## Caenorhabditis elegans aman-2 (Alpha-mannosidase)

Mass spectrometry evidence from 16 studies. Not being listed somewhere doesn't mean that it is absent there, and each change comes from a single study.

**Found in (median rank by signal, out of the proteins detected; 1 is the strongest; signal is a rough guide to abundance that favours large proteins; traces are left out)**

* young adult	#1500 of 5200 (2 studies, 1400 to 1600)
* whole animal	#1900 of 5500 (2 studies)
* larva	#1500 of 3300 (1 study)
* intestine	#1400 of 2100 (1 study)
* whole organism	#2500 of 4800 (4 studies, 2200 to 3100)
* whole body	#2700 of 5100 (4 studies, 2300 to 3600)

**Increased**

* whole daf-2(e1370) mutant Caenorhabditis elegans larvae; L3 larvae (exiting dauer) vs dauer larvae: 3.7-fold (n=3)

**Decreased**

* whole L1 larvae of Caenorhabditis elegans (wild type N2); UV-B (60 mJ/cm2, 6 h) vs mock treatment: 1.6-fold (n=5)
* whole L1 larvae of Caenorhabditis elegans lin-52(n771) mutants; UV-B (60 mJ/cm2, 6 h) vs mock treatment: 1.8-fold (n=5)
* insoluble fraction of lysate from non-synchronized hsp-17 deletion Caenorhabditis elegans heated at 37 °C; added Hsp16.2 vs no added chaperone: 2.3-fold (n=4)

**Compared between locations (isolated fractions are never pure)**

* Caenorhabditis elegans; gonad vs intestine, single-worm tissue: quantified only in intestine, 1 worm (n=6)
* Caenorhabditis elegans; gonad vs intestine, tissue pooled from five worms: quantified only in intestine, 5 worms (n=4)